# Escherichia coli hemE (Uroporphyrinogen decarboxylase)

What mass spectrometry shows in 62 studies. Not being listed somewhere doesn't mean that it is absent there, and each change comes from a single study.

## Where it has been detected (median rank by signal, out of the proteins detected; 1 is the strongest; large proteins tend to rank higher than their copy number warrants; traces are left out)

cultured cells (Escherichia coli with Escherichia virus T7) — no. 820 of 2700 (1 study)
cultured cells — no. 730 of 1900 (54 studies, middle half 560 to 870)
cultured cells (Escherichia coli with Escherichia phage hildybeyeler) — no. 940 of 2400 (1 study)
biofilm — no. 890 of 2100 (2 studies, 730 to 1000)
cultured cells (Escherichia coli with Piromyces finnis) — no. 830 of 1600 (1 study)

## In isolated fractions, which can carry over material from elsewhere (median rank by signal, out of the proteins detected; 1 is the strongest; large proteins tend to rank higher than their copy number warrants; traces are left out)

cultured cells, soluble fraction — no. 540 of 2100 (1 study)

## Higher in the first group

Escherichia coli W3110 Δrha cells carrying a rhamnose-inducible expression vector, grown in LB; periplasmic hGH production (PhoA signal peptide) vs empty vector: 2.2x (n=3)
human SNU-C5 colorectal cancer cells; EPEC-0 infection (2 h) vs uninfected: 4.7x (n=2)
human SNU-C5 colorectal cancer cells; EPEC-1 infection (2 h) vs uninfected: 22x (n=2)
human SNU-C5 colorectal cancer cells; EPEC-2 infection (2 h) vs uninfected: 17x (n=2)
human SNU-C5 colorectal cancer cells; EPEC-1 TirAA infection (2 h) vs uninfected: 27x (n=2)

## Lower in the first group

Escherichia coli K-12 MG1655 cells grown in Gutnick minimal medium and nitrogen-starved for 24 h; sdsR deletion vs wild type: 1.3x (n=3)

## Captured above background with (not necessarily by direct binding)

probe-labelled proteins enriched from live Escherichia coli K12 ΔpdxJ cells; PL10 probe enrichment vs DMSO: 3.4x (n=3)

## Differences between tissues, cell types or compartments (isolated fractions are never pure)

Escherichia coli cultured cells; outer membrane vesicles vs parent whole bacteria: 2.4x lower (n=3)